Protein content of small extracellular vesicles from RANKL-differentiated mouse RAW264.7 osteoclasts (1 to 303 of 607)

RAW264.7 is a mouse macrophage cell line that can be driven to become multinucleated, bone-resorbing osteoclast-like cells by the cytokines RANKL and M-CSF. Small extracellular vesicles released by these maturing osteoclasts were collected from the culture supernatant by stepwise centrifugation, ending with a 100,000 × g pellet, and their proteins were identified by mass spectrometry. The culture medium contained fetal bovine serum, which carries vesicles of its own.

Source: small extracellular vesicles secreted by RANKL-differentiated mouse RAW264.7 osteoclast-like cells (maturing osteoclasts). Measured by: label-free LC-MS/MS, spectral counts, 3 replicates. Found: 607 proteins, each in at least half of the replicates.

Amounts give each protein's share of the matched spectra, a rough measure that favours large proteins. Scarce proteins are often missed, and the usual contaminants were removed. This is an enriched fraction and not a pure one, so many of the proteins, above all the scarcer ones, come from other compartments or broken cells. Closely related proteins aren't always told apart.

* Pyruvate kinase PKM (Pkm); 1.8%
* Heat shock cognate 71 kDa protein (Hspa8); 1.5%
* Programmed cell death 6-interacting protein (Pdcd6ip); 1.5%
* Talin-1 (Tln1); 1.3%
* Actin, cytoplasmic 1 (Actb/Actg1); 1.2%
* Histone H2B type 1-F/J/L (H2bc7/H2bc3/Hist1h2bp); 1.1%
* Large ribosomal subunit protein uL4 (Rpl4); 1.1%
* Clathrin heavy chain 1 (Cltc); 1%
* T-complex protein 1 subunit beta (Cct2); 0.87%
* Glyceraldehyde-3-phosphate dehydrogenase (Gapdh); 0.86%
* Valine--tRNA ligase (Vars1); 0.82%
* Tubulin beta-5 chain (Tubb5); 0.79%
* Histone H2A type 1-B (H2ac4/H2ac25/Hist1h2af/…); 0.76%
* T-complex protein 1 subunit gamma (Cct3); 0.75%
* Small ribosomal subunit protein eS1 (Rps3a); 0.75%
* Elongation factor 2 (Eef2); 0.75%
* Tubulin alpha-4A chain (Tuba4a); 0.73%
* Large ribosomal subunit protein eL8 (Rpl7a); 0.69%
* Lipoprotein lipase (Lpl); 0.68%
* Myosin-9 (Myh9); 0.67%
* Small ribosomal subunit protein uS5 (Rps2); 0.66%
* Alpha-enolase (Eno1); 0.65%
* Small ribosomal subunit protein eS8 (Rps8); 0.63%
* T-complex protein 1 subunit epsilon (Cct5); 0.62%
* T-complex protein 1 subunit delta (Cct4); 0.61%
* Ubiquitin-like modifier-activating enzyme 1 (Uba1); 0.6%
* Tripeptidyl-peptidase 2 (Tpp2); 0.59%
* Histone H1.4 (H1-4); 0.59%
* Phosphoglycerate kinase 1 (Pgk1); 0.57%
* Cytoplasmic dynein 1 heavy chain 1 (Dync1h1); 0.57%
* Large ribosomal subunit protein uL18 (Rpl5); 0.57%
* T-complex protein 1 subunit alpha (Tcp1); 0.57%
* Ubiquitin-ribosomal protein eS31 fusion protein (Rps27a); 0.56%
* Elongation factor 1-alpha 1 (Eef1a1); 0.56%
* Y-box-binding protein 1 (Ybx1); 0.56%
* Heat shock protein HSP 90-beta (Hsp90ab1); 0.55%
* T-complex protein 1 subunit eta (Cct7); 0.55%
* Bifunctional glutamate/proline--tRNA ligase (Eprs1); 0.54%
* T-complex protein 1 subunit theta (Cct8); 0.53%
* Syntenin-1 (Sdcbp); 0.51%
* Immunoglobulin superfamily member 8 (Igsf8); 0.49%
* Small ribosomal subunit protein eS4 (Rps4x); 0.48%
* Serine--tRNA ligase, cytoplasmic (Sars1); 0.47%
* Small ribosomal subunit protein eS6 (Rps6); 0.47%
* Small ribosomal subunit protein uS2 (Rpsa); 0.47%
* Polyadenylate-binding protein 1 (Pabpc1); 0.46%
* Large ribosomal subunit protein eL6 (Rpl6); 0.44%
* Tubulin beta-4B chain (Tubb4b); 0.44%
* Large ribosomal subunit protein uL16 (Rpl10); 0.43%
* EGF-like repeat and discoidin I-like domain-containing protein 3 (Edil3); 0.43%
* Large ribosomal subunit protein uL30 (Rpl7); 0.43%
* Sodium/potassium-transporting ATPase subunit alpha-1 (Atp1a1); 0.42%
* 26S proteasome non-ATPase regulatory subunit 2 (Psmd2); 0.42%
* V-type proton ATPase subunit B, brain isoform (Atp6v1b2); 0.41%
* Small ribosomal subunit protein uS17 (Rps11); 0.41%
* Ras-related protein Rap-1b (Rap1b); 0.41%
* Integrin beta-1 (Itgb1); 0.4%
* Large ribosomal subunit protein eL24 (Rpl24); 0.39%
* Peptidyl-prolyl cis-trans isomerase A (Ppia); 0.39%
* Histone H2A type 2-C (H2ac20/Hist2h2aa1); 0.39%
* 26S proteasome regulatory subunit 7 (Psmc2); 0.39%
* T-complex protein 1 subunit zeta (Cct6a); 0.39%
* Transitional endoplasmic reticulum ATPase (Vcp); 0.37%
* Tubulin alpha-1B chain (Tuba1b); 0.36%
* Small ribosomal subunit protein uS3 (Rps3); 0.36%
* ATP-citrate synthase (Acly); 0.35%
* Small ribosomal subunit protein uS7 (Rps5); 0.35%
* Fatty acid synthase (Fasn); 0.35%
* Histone H4 (H4c1); 0.35%
* Major vault protein (Mvp); 0.35%
* Large ribosomal subunit protein uL3 (Rpl3); 0.35%
* Large ribosomal subunit protein eL14 (Rpl14); 0.34%
* Aminopeptidase N (Anpep); 0.34%
* Heat shock protein HSP 90-alpha (Hsp90aa1); 0.34%
* EH domain-containing protein 1 (Ehd1); 0.34%
* U5 small nuclear ribonucleoprotein 200 kDa helicase (Snrnp200); 0.34%
* Aldehyde dehydrogenase family 16 member A1 (Aldh16a1); 0.34%
* Large ribosomal subunit protein uL22 (Rpl17); 0.34%
* Moesin (Msn); 0.33%
* Asparagine--tRNA ligase, cytoplasmic (Nars1); 0.33%
* Isoleucine--tRNA ligase, cytoplasmic (Iars1); 0.32%
* Cation-dependent mannose-6-phosphate receptor (M6pr); 0.3%
* Filamin-A (Flna); 0.3%
* Phenylalanine--tRNA ligase alpha subunit (Farsa); 0.3%
* Histone H1.1 (H1-1); 0.3%
* Large ribosomal subunit protein eL13 (Rpl13); 0.28%
* Bifunctional purine biosynthesis protein ATIC (Atic); 0.28%
* Elongation factor 1-gamma (Eef1g); 0.28%
* Small ribosomal subunit protein eS19 (Rps19); 0.28%
* RNA-splicing ligase RtcB homolog (Rtcb); 0.28%
* Large ribosomal subunit protein P2 (Rplp2); 0.28%
* Lactadherin (Mfge8); 0.27%
* Eukaryotic translation initiation factor 3 subunit A (Eif3a); 0.27%
* Endophilin-A2 (Sh3gl1); 0.27%
* Prolow-density lipoprotein receptor-related protein 1 (Lrp1); 0.27%
* Tumor necrosis factor alpha-induced protein 3 (Tnfaip3); 0.27%
* Small ribosomal subunit protein eS25 (Rps25); 0.27%
* Coatomer subunit alpha (Copa); 0.26%
* Profilin-1 (Pfn1); 0.26%
* 26S proteasome non-ATPase regulatory subunit 3 (Psmd3); 0.26%
* Copine-8 (Cpne8); 0.26%
* Large ribosomal subunit protein uL2 (Rpl8); 0.26%
* Proline-serine-threonine phosphatase-interacting protein 1 (Pstpip1); 0.26%
* Cell division control protein 42 homolog (Cdc42); 0.26%
* DNA topoisomerase 1 (Top1); 0.25%
* CD44 antigen (Cd44); 0.25%
* Small ribosomal subunit protein uS13 (Rps18); 0.25%
* Actin-related protein 2 (Actr2); 0.25%
* Arginine--tRNA ligase, cytoplasmic (Rars1); 0.25%
* 26S proteasome regulatory subunit 6A (Psmc3); 0.25%
* Large ribosomal subunit protein uL15 (Rpl27a); 0.25%
* Methionine--tRNA ligase, cytoplasmic (Mars1); 0.24%
* H-2 class I histocompatibility antigen, D-D alpha chain (H2-D1); 0.24%
* Histone H2A.Z (H2az1/H2az2); 0.24%
* Small ribosomal subunit protein eS17 (Rps17); 0.24%
* Histone H1.3 (H1-3); 0.24%
* Vimentin (Vim); 0.23%
* Coronin-1A (Coro1a); 0.23%
* Fructose-bisphosphate aldolase A (Aldoa); 0.23%
* 26S proteasome regulatory subunit 10B (Psmc6); 0.23%
* Transforming protein RhoA (Rhoa); 0.23%
* Large ribosomal subunit protein eL15 (Rpl15); 0.23%
* CD9 antigen (Cd9); 0.23%
* Small ribosomal subunit protein uS8 (Rps15a); 0.23%
* Eukaryotic translation initiation factor 3 subunit C (Eif3c); 0.23%
* D-3-phosphoglycerate dehydrogenase (Phgdh); 0.23%
* Integrin alpha-4 (Itga4); 0.23%
* 3-ketoacyl-CoA thiolase A, peroxisomal (Acaa1a); 0.22%
* Small ribosomal subunit protein uS9 (Rps16); 0.22%
* Leucine--tRNA ligase, cytoplasmic (Lars1); 0.22%
* Large ribosomal subunit protein eL36 (Rpl36); 0.22%
* Histone H1.5 (H1-5); 0.21%
* Clathrin light chain A (Clta); 0.21%
* Large ribosomal subunit protein eL18 (Rpl18); 0.2%
* Large ribosomal subunit protein uL13 (Rpl13a); 0.2%
* Neuropilin-2 (Nrp2); 0.2%
* GTP-binding nuclear protein Ran (Ran); 0.2%
* Tryptophan--tRNA ligase, cytoplasmic (Wars1); 0.2%
* Galectin-3 (Lgals3); 0.2%
* Staphylococcal nuclease domain-containing protein 1 (Snd1); 0.2%
* Charged multivesicular body protein 4b (Chmp4b); 0.2%
* Basigin (Bsg); 0.2%
* DnaJ homolog subfamily A member 1 (Dnaja1); 0.19%
* Small ribosomal subunit protein uS11 (Rps14); 0.19%
* Actin-related protein 3 (Actr3); 0.19%
* V-type proton ATPase catalytic subunit A (Atp6v1a); 0.18%
* Eukaryotic translation initiation factor 3 subunit D (Eif3d); 0.18%
* Casein kinase II subunit alpha (Csnk2a1); 0.18%
* Tubulin beta-1 chain (Tubb1); 0.18%
* Integrin beta-2 (Itgb2); 0.18%
* Large ribosomal subunit protein uL1 (Rpl10a); 0.18%
* U1 small nuclear ribonucleoprotein 70 kDa (Snrnp70); 0.18%
* Small ribosomal subunit protein eS12 (Rps12); 0.18%
* Small ribosomal subunit protein RACK1 (Rack1); 0.18%
* Heterochromatin protein 1-binding protein 3 (Hp1bp3); 0.18%
* Serine/threonine-protein phosphatase 2A catalytic subunit alpha isoform (Ppp2ca); 0.18%
* Annexin A1 (Anxa1); 0.18%
* Heat shock 70 kDa protein 4 (Hspa4); 0.17%
* Heterogeneous nuclear ribonucleoprotein U (Hnrnpu); 0.17%
* Probable ATP-dependent RNA helicase DDX5 (Ddx5); 0.17%
* Agrin (Agrn); 0.17%
* Cation-independent mannose-6-phosphate receptor (Igf2r); 0.17%
* Interferon-activable protein 202 (Ifi202); 0.17%
* Pre-mRNA-processing-splicing factor 8 (Prpf8); 0.17%
* 28S rRNA (cytosine-C(5))-methyltransferase (Nop2); 0.17%
* 26S proteasome non-ATPase regulatory subunit 1 (Psmd1); 0.17%
* Cofilin-1 (Cfl1); 0.16%
* Elongation factor 1-delta (Eef1d); 0.16%
* Glucose-6-phosphate 1-dehydrogenase X (G6pdx); 0.16%
* Eukaryotic translation initiation factor 3 subunit I (Eif3i); 0.16%
* S-formylglutathione hydrolase (Esd); 0.16%
* Alanine--tRNA ligase, cytoplasmic (Aars1); 0.16%
* Large ribosomal subunit protein eL33 (Rpl35a); 0.16%
* Secretory carrier-associated membrane protein 3 (Scamp3); 0.16%
* DNA-directed RNA polymerase II subunit RPB1 (Polr2a); 0.16%
* Integrin alpha-5 (Itga5); 0.16%
* Small ribosomal subunit protein uS4 (Rps9); 0.15%
* 116 kDa U5 small nuclear ribonucleoprotein component (Eftud2); 0.15%
* Large ribosomal subunit protein eL27 (Rpl27); 0.15%
* Small ribosomal subunit protein eS7 (Rps7); 0.15%
* Nucleolar protein 56 (Nop56); 0.15%
* Vacuolar protein sorting-associated protein 4B (Vps4b); 0.15%
* Poly(rC)-binding protein 1 (Pcbp1); 0.15%
* Creatine kinase B-type (Ckb); 0.15%
* Nucleosome assembly protein 1-like 1 (Nap1l1); 0.15%
* Nucleophosmin (Npm1); 0.15%
* V-type proton ATPase subunit G 1 (Atp6v1g1); 0.15%
* Large ribosomal subunit protein P1 (Rplp1); 0.15%
* Adenylyl cyclase-associated protein 1 (Cap1); 0.15%
* Interferon-induced transmembrane protein 3 (Ifitm3); 0.15%
* Regulator of chromosome condensation (Rcc1); 0.15%
* 26S proteasome non-ATPase regulatory subunit 6 (Psmd6); 0.15%
* Aspartate--tRNA ligase, cytoplasmic (Dars1); 0.15%
* Phosphoglycerate mutase 1 (Pgam1); 0.14%
* Prelamin-A/C (Lmna); 0.14%
* Ras-related protein Rab-7a (Rab7a); 0.14%
* 14-3-3 protein zeta/delta (Ywhaz); 0.14%
* Progranulin (Grn); 0.14%
* C-1-tetrahydrofolate synthase, cytoplasmic (Mthfd1); 0.14%
* Large ribosomal subunit protein eL20 (Rpl18a); 0.14%
* Adenine phosphoribosyltransferase (Aprt); 0.14%
* Serine/arginine-rich splicing factor 2 (Srsf2); 0.14%
* Protein misato homolog 1 (Msto1); 0.14%
* Splicing factor 3B subunit 1 (Sf3b1); 0.14%
* Glycine--tRNA ligase (Gars1); 0.14%
* N-alpha-acetyltransferase 15, NatA auxiliary subunit (Naa15); 0.14%
* Eukaryotic translation initiation factor 3 subunit B (Eif3b); 0.14%
* Peroxiredoxin-1 (Prdx1); 0.14%
* Large ribosomal subunit protein eL19 (Rpl19); 0.13%
* Macrophage-capping protein (Capg); 0.13%
* Ras-related C3 botulinum toxin substrate 2 (Rac2); 0.13%
* Gelsolin (Gsn); 0.13%
* Scaffold protein ILK (Ilk); 0.13%
* Pigment epithelium-derived factor (Serpinf1); 0.13%
* Tubulin beta-6 chain (Tubb6); 0.13%
* 26S proteasome non-ATPase regulatory subunit 7 (Psmd7); 0.13%
* Adenosine 5'-monophosphoramidase HINT1 (Hint1); 0.13%
* Large ribosomal subunit protein uL14 (Rpl23); 0.13%
* Transmembrane glycoprotein NMB (Gpnmb); 0.13%
* Large ribosomal subunit protein eL28 (Rpl28); 0.13%
* Complement C3 (C3); 0.13%
* DNA-directed RNA polymerase II subunit RPB2 (Polr2b); 0.13%
* Clathrin light chain B (Cltb); 0.13%
* Large ribosomal subunit protein uL10 (Rplp0); 0.13%
* Endoplasmic reticulum chaperone BiP (Hspa5); 0.13%
* Alpha-centractin (Actr1a); 0.13%
* 26S proteasome regulatory subunit 8 (Psmc5); 0.13%
* Large ribosomal subunit protein eL30 (Rpl30); 0.13%
* Myb-binding protein 1A (Mybbp1a); 0.12%
* Cathepsin B (Ctsb); 0.12%
* Amino acid transporter heavy chain SLC3A2 (Slc3a2); 0.12%
* F-actin-capping protein subunit beta (Capzb); 0.12%
* Actin-related protein 2/3 complex subunit 1B (Arpc1b); 0.12%
* Large ribosomal subunit protein uL5 (Rpl11); 0.12%
* Protein RCC2 (Rcc2); 0.12%
* UDP-N-acetylhexosamine pyrophosphorylase-like protein 1 (Uap1l1); 0.12%
* Glutamine--tRNA ligase (Qars1); 0.12%
* Transketolase (Tkt); 0.12%
* Small ribosomal subunit protein uS19 (Rps15); 0.12%
* Cathepsin Z (Ctsz); 0.12%
* Triosephosphate isomerase (Tpi1); 0.12%
* rRNA 2'-O-methyltransferase fibrillarin (Fbl); 0.12%
* Ras GTPase-activating-like protein IQGAP1 (Iqgap1); 0.12%
* Large ribosomal subunit protein uL11 (Rpl12); 0.12%
* Small ribosomal subunit protein eS10 (Rps10); 0.12%
* Aminoacyl tRNA synthase complex-interacting multifunctional protein 1 (Aimp1); 0.12%
* Small ribosomal subunit protein eS28 (Rps28); 0.11%
* Annexin A7 (Anxa7); 0.11%
* Monocyte differentiation antigen CD14 (Cd14); 0.11%
* Clustered mitochondria protein homolog (Cluh); 0.11%
* Tyrosine-protein phosphatase non-receptor type 22 (Ptpn22); 0.11%
* 26S proteasome regulatory subunit 4 (Psmc1); 0.11%
* Myoferlin (Myof); 0.11%
* Vacuolar protein sorting-associated protein 37C (Vps37c); 0.11%
* Probable ATP-dependent RNA helicase DDX17 (Ddx17); 0.11%
* Histone H2AX (H2ax); 0.11%
* Multivesicular body subunit 12A (Mvb12a); 0.11%
* Tumor susceptibility gene 101 protein (Tsg101); 0.11%
* MLV-related proviral Env polyprotein (P10404); 0.11%
* Myosin light polypeptide 6 (Myl6); 0.1%
* RuvB-like 1 (Ruvbl1); 0.1%
* Chloride intracellular channel protein 1 (Clic1); 0.1%
* CD82 antigen (Cd82); 0.1%
* 4-trimethylaminobutyraldehyde dehydrogenase (Aldh9a1); 0.1%
* Transferrin receptor protein 1 (Tfrc); 0.1%
* Macrophage migration inhibitory factor (Mif); 0.1%
* Intercellular adhesion molecule 1 (Icam1); 0.1%
* Tropomyosin alpha-3 chain (Tpm3/Tpm1/Tpm2); 0.1%
* Urokinase-type plasminogen activator (Plau); 0.1%
* Splicing factor U2AF 35 kDa subunit (U2af1); 0.1%
* RNA-binding protein 39 (Rbm39); 0.099%
* Large ribosomal subunit protein uL24 (Rpl26); 0.098%
* Annexin A2 (Anxa2); 0.097%
* Heat shock 70 kDa protein 1B (Hspa1b/Hspa1a); 0.097%
* Elongation factor 1-beta (Eef1b); 0.097%
* Eukaryotic translation elongation factor 1 epsilon-1 (Eef1e1); 0.096%
* Thrombospondin-1 (Thbs1); 0.096%
* Fibronectin (Fn1); 0.095%
* BRISC complex subunit Abraxas 2 (Abraxas2); 0.095%
* Cytoplasmic FMR1-interacting protein 1 (Cyfip1); 0.095%
* Protein arginine N-methyltransferase 5 (Prmt5); 0.094%
* Galectin-3-binding protein (Lgals3bp); 0.093%
* Solute carrier family 2, facilitated glucose transporter member 1 (Slc2a1); 0.091%
* Asparagine synthetase [glutamine-hydrolyzing] (Asns); 0.091%
* Glycylpeptide N-tetradecanoyltransferase 1 (Nmt1); 0.09%
* High affinity cationic amino acid transporter 1 (Slc7a1); 0.09%
* Small ribosomal subunit protein eS26 (Rps26); 0.089%
* Programmed cell death protein 6 (Pdcd6); 0.089%
* Actin-like protein 6A (Actl6a); 0.089%
* Nucleolar protein 58 (Nop58); 0.088%
* EH domain-containing protein 4 (Ehd4); 0.088%
* Cartilage oligomeric matrix protein (Comp); 0.087%
* Casein kinase II subunit beta (Csnk2b); 0.087%
* Ribosomal L1 domain-containing protein 1 (Rsl1d1); 0.086%
* Tetraspanin-4 (Tspan4); 0.086%
* Proliferating cell nuclear antigen (Pcna); 0.086%
* Small ribosomal subunit protein uS10 (Rps20); 0.085%
* ATP-dependent RNA helicase A (Dhx9); 0.085%
* Acidic leucine-rich nuclear phosphoprotein 32 family member E (Anp32e); 0.084%
* Annexin A4 (Anxa4); 0.083%
* Tumor necrosis factor ligand superfamily member 11 (Tnfsf11); 0.083%
* Receptor-type tyrosine-protein phosphatase C (Ptprc); 0.083%
* Serine/arginine-rich splicing factor 3 (Srsf3); 0.082%

Several classic exosome proteins rank near the top: Alix (Pdcd6ip), syntenin-1, the heat shock cognate Hsc70 and the tetraspanin partner Igsf8, along with the vesicle-associated Edil3. Ribosomal proteins, histones and seven of the eight subunits of the CCT chaperonin are also prominent, which is common in 100,000 × g pellets because ribonucleoprotein particles and other material sediment with the vesicles. The database search covered mouse proteins only, so any bovine serum proteins carried over from the medium would not have been recognised as bovine; those with conserved peptides may appear as their mouse counterparts. Values are each protein's share of all spectra in the sample, not absolute amounts.